Title: Anionic metabolites in blood plasma of never-smoking adults (Homo sapiens), negative-mode untargeted LC-MS

Adults aged about 45–80 who had never smoked were enrolled as controls in a multicentre COPD cohort and gave plasma. The samples were profiled on an untargeted LC-MS/MS platform. This page covers a reversed-phase negative-ion method that captures acids, sulfate and glucuronide conjugates, bile acids and free fatty acids.

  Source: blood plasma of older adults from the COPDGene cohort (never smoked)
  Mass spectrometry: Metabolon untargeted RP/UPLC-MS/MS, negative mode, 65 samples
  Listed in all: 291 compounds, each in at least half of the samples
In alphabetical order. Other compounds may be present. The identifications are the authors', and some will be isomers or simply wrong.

  1,2,3-Benzenetriol sulfate
  1,3,7-Trimethyluric acid
  1,3-Dimethyluric acid
  1,5-Anhydroglucitol
  1,7-Dimethyluric acid
  1-Carboxyethylisoleucine
  1-Carboxyethylleucine
  1-Carboxyethylphenylalanine
  1-Carboxyethyltyrosine
  1-Carboxyethylvaline
  1-Methylhistidine
  1-Methylxanthine
  13-HODE or 9-HODE
  16-Hydroxypalmitic acid
  16alpha-Hydroxy DHEA 3-sulfate
  2'-Deoxyuridine
  2'-O-Methyluridine
  2,3-Dihydroxy-2-methylbutyric acid
  2,3-Dihydroxy-5-methylthio-4-pentenoic acid (tentative)
  2,4-Dimethylphenol sulfate or 2,5-Dimethylphenol sulfate
  2-Aminophenol sulfate
  2-Furoylglycine
  2-Hydroxy-3-methylvaleric acid
  2-Hydroxyarachidic acid (tentative)
  2-Hydroxybehenic acid
  2-Hydroxydecanoic acid
  2-Hydroxyisocaproic acid
  2-Hydroxylauric acid
  2-Hydroxynervonic acid (tentative)
  2-Hydroxyoctanoic acid
  2-Hydroxypalmitic acid
  2-Hydroxystearic acid
  2-Methoxyresorcinol sulfate
  2-Naphthol sulfate
  21-Hydroxypregnenolone disulfate
  3,7-Dimethyluric acid
  3-(3-Hydroxyphenyl)propionic acid
  3-(4-Hydroxyphenyl)lactic acid
  3-Acetylphenol sulfate
  3-Ethylcatechol sulfate
  3-Hydroxy-2-ethylpropionic acid
  3-Hydroxydecanoic acid
  3-Hydroxydodecanoic acid
  3-Hydroxyhexanoic acid
  3-Hydroxyhippuric acid
  3-Hydroxyisovaleric acid
  3-Hydroxyoctanoic acid
  3-Hydroxyoleic acid (tentative)
  3-Hydroxypyridine sulfate
  3-Hydroxysebacic acid
  3-Hydroxystearic acid
  3-Hydroxytetradecanoic acid
  3-Methoxycatechol sulfate
  3-Methyl-2-oxobutanoic acid
  3-Methyl-2-oxopentanoic acid
  3-Methylcatechol sulfate
  3-Methylxanthine
  3-Phenylpropanoic acid
  3beta-Hydroxy-5-cholenoic acid
  3beta-Hydroxy-5-cholestenoic acid
  4-Acetamidobutanoic acid
  4-Acetylphenol sulfate
  4-Allylphenol sulfate
  4-Ethylphenyl sulfate
  4-Hydroxychlorothalonil
  4-Hydroxycoumarin
  4-Hydroxyhippuric acid
  4-Hydroxyphenylacetic acid
  4-Hydroxyphenylpyruvic acid
  4-Methoxyphenol sulfate
  4-Methyl-2-oxopentanoic acid
  4-Methylbenzenesulfonic acid
  4-Methylcatechol sulfate
  4-Methylguaiacol sulfate
  4-Pyridoxic acid
  4-Vinylguaiacol sulfate
  4-Vinylphenol sulfate
  5,6-Dihydrouridine
  5-Hydroxyhexanoic acid
  5-Methyluridine
  5alpha-Androstane-3alpha,17beta-diol monosulfate
  5alpha-Androstane-3beta,17beta-diol disulfate
  5alpha-Pregnane-3beta,20alpha-diol disulfate
  5alpha-Pregnane-3beta,20alpha-diol monosulfate
  5alpha-Pregnane-3beta,20beta-diol monosulfate
  6-Bromotryptophan
  6-Hydroxyindole sulfate
  6-Oxopiperidine-2-carboxylic acid
  7alpha-Hydroxy-3-oxo-4-cholestenoic acid
  9,10-DiHOME
  9-Hydroxystearic acid
  Acisoga
  Aconitic acid
  Androstenediol disulfate
  Androstenediol monosulfate
  Androsterone glucuronide
  Androsterone sulfate
  Arachidonic acid
  Azelaic acid
  Benzoic acid
  beta-Citrylglutamic acid
  C-Glycosyltryptophan
  Catechol sulfate
  Cholic acid
  Cinnamoylglycine
  Citric acid
  CMPF
  CMPF (tentative)
  Cortisol
  Cortisone
  delta-CEHC
  DHA
  DHEA sulfate
  Dihydrothymine
  Docosanedioic acid
  Dodecanedioic acid
  Dopamine 3-O-sulfate
  Eicosanedioic acid
  EPA
  Epiandrosterone sulfate
  Etiocholanolone glucuronide
  Eugenol sulfate
  FA 10:0
  FA 10:1 (tentative)
  FA 11:1
  FA 12:0
  FA 12:1
  FA 12:1;DC (tentative)
  FA 12:2 (tentative)
  FA 14:1
  FA 14:2 (tentative)
  FA 16:1;DC (tentative)
  FA 16:2
  FA 17:0
  FA 17:1
  FA 18:3
  FA 19:0
  FA 19:1
  FA 20:0
  FA 20:1
  FA 20:2
  FA 20:3
  FA 22:1
  FA 22:2
  FA 22:4
  FA 22:5
  FA 6:0
  FA 7:0
  FA 8:0
  Ferulic acid 4-sulfate
  gamma-CEHC
  gamma-CEHC glucuronide (tentative)
  gamma-Glutamyltryptophan
  Glycerol
  Glycochenodeoxycholic acid
  Glycochenodeoxycholic acid 3-sulfate
  Glycochenodeoxycholic acid glucuronide
  Glycocholenic acid sulfate (tentative)
  Glycocholic acid
  Glycodeoxycholic acid
  Glycodeoxycholic acid 3-sulfate
  Glycohyocholic acid
  Glycolithocholic acid
  Glycolithocholic acid sulfate (tentative)
  Glycomuricholic acid (tentative)
  Glycoursodeoxycholic acid
  Guaiacol sulfate
  Hexadecanedioic acid
  Hexanoylglutamine
  Hippuric acid
  Histidine
  Hydroquinone sulfate
  Hydroxy-CMPF (tentative)
  Hyocholic acid
  Hypoxanthine
  Indole-3-carboxaldehyde
  Indole-3-carboxylic acid
  Indole-7-acetic acid
  Indoleacetic acid
  Indoleacetylglutamine
  Indolelactic acid
  Indolepropionic acid
  Indoxyl sulfate
  Inosine
  Isobutyrylglycine
  Isoursodeoxycholic acid
  Isovaleric acid
  Isovalerylglycine
  Kynurenic acid
  Lactic acid
  Linoleic acid
  Linoleoyl ethanolamide
  Lithocholic acid sulfate
  LPC 16:0 (tentative)
  LPE 18:0 (tentative)
  LPG 16:0 (tentative)
  LPG 18:0
  LPG 18:1 (tentative)
  LPG 18:2 (tentative)
  LPI 16:0
  LPI 18:0
  LPI 18:1
  LPI 18:2 (tentative)
  LPI 20:4 (tentative)
  Malic acid
  Methyl 4-hydroxybenzoate sulfate
  Methyl glucopyranoside
  Methyl indole-3-acetate
  MG 18:1
  MG 18:2
  MG 20:4
  Myristic acid
  N-Acetyl-2-aminooctanoic acid (tentative)
  N-Acetyl-beta-alanine
  N-Acetylaspartic acid
  N-Acetylcarnosine
  N-Acetylisoleucine
  N-Acetylleucine
  N-Acetylmethionine
  N-Acetylphenylalanine
  N-Acetyltaurine
  N-Acetylthreonine
  N-Acetyltryptophan
  N-Acetyltyrosine
  N-Acetylvaline
  N-delta-Acetylornithine
  N-Formylanthranilic acid
  N-Formylmethionine
  N-Formylphenylalanine
  N-Oleoylserine
  N-Oleoyltaurine
  N-Palmitoylglycine
  N-Stearoyltaurine
  N1-Methyl-2-pyridone-5-carboxamide
  N2,N5-Diacetylornithine
  N4-Acetylcytidine
  N6-Acetyllysine
  N6-Carbamoylthreonyladenosine
  Nonadecanoic acid
  o-Cresol sulfate
  Octadecadienedioic acid (tentative)
  Octadecanedioic acid
  Octadecenedioic acid
  Oleamide
  Oleic acid or Vaccenic acid
  Oxalic acid
  p-Cresol glucuronide (tentative)
  p-Cresol sulfate
  Palmitic acid
  Palmitoleic acid
  Pantothenic acid
  Paraxanthine
  Pentadecanoic acid
  Perfluorooctanoic acid
  Phenol sulfate
  Phenylacetic acid
  Phenylacetylglutamic acid
  Phenyllactic acid
  Phenylpyruvic acid
  Phytanic acid
  Pregnanediol-3-glucuronide
  Pregnenediol sulfate (tentative)
  Pregnenolone sulfate
  Propionylglycine
  Pseudouridine
  Pyroglutamic acid
  Pyruvic acid
  S-Methylcysteine
  S-Sulfocysteine
  Salicyluric acid
  Stearic acid
  Stearidonic acid
  Sulfate (tentative)
  Tartronic acid
  Taurochenodeoxycholic acid
  Taurocholenate sulfate (tentative)
  Taurocholic acid
  Taurodeoxycholic acid
  Taurolithocholic acid 3-sulfate
  Tetradecanedioic acid
  Theophylline
  Thymol sulfate
  Thyroxine
  trans-3,4-Methyleneheptanoic acid
  Tyramine O-sulfate
  Tyrosine O-sulfate
  Uric acid
  Uridine
  Valeric acid
  Vanillactic acid
  Vanillylmandelic acid

Conjugated bile acids, sulfated steroids such as DHEA sulfate and androsterone sulfate, and free fatty acids are prominent classes. So are gut-microbial products such as p-cresol sulfate, indoxyl sulfate, hippuric acid and indolepropionic acid. Environmental and dietary exposures also register, including perfluorooctanoic acid and caffeine breakdown products such as paraxanthine and methyluric acids.